## Ighv1-62-2 Immunoglobulin heavy variable 1-62-2 in Mus musculus

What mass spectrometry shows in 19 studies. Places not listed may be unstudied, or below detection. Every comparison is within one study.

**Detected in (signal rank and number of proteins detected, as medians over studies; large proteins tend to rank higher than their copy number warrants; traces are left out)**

blood plasma | rank 200 of 440 (7 studies, 150 to 510)
blood plasma (Mus musculus with Candida albicans) | rank 220 of 450 (1 study)
bloodstream-form parasites (Trypanosoma brucei brucei with Mus musculus) | rank 1400 of 5300 (1 study)
cerebrospinal fluid | rank 1000 of 1900 (2 studies, 710 to 1300)
thoracic aorta | rank 2000 of 7900 (1 study)
synovial fluid | rank 1300 of 2000 (1 study)
liver | rank 3700 of 9200 (2 studies, 3300 to 4200)
heart | rank 3700 of 6200 (2 studies, 3700 to 3800)
spleen | rank 4600 of 8500 (2 studies, 4100 to 5100)
brain | rank 6100 of 11000 (1 study)
lung | rank 5300 of 7900 (1 study)

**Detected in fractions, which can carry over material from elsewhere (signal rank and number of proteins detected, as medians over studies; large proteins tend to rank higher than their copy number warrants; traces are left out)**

bronchoalveolar lavage fluid, extracellular vesicles | rank 37 of 220 (1 study)
blood serum, chylomicrons | rank 94 of 320 (1 study)
blood serum, VLDL | rank 280 of 960 (1 study)

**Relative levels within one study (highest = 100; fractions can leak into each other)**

liver 100, kidney 89, brain 29

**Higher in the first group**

12 days after Trypanosoma brucei brucei infection vs before infection, in control Black mice — blood plasma of C57BL/6 (Black) mice — 2.8-fold (n=3)
12 days after Trypanosoma brucei brucei infection vs before infection, in haptoglobin-knockout mice — blood plasma of haptoglobin-knockout mice — 5.2-fold (n=3)
Rbm20 P635L knock-in vs wild type — NP-40 soluble fraction of left ventricles of 14-17 week old mice — 1.5-fold (n=6)
4 weeks vs 1 week of age — spleen of C57BL/6J mice — 3.3-fold (n=10)

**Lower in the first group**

5 days after Trypanosoma brucei brucei infection vs before infection, in haptoglobin-knockout mice — blood plasma of haptoglobin-knockout mice — 2.7-fold (n=4)

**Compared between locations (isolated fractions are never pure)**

kidney vs brain — Mus musculus — 3-fold higher (n=2)
liver vs brain — Mus musculus — 3.4-fold higher (n=2)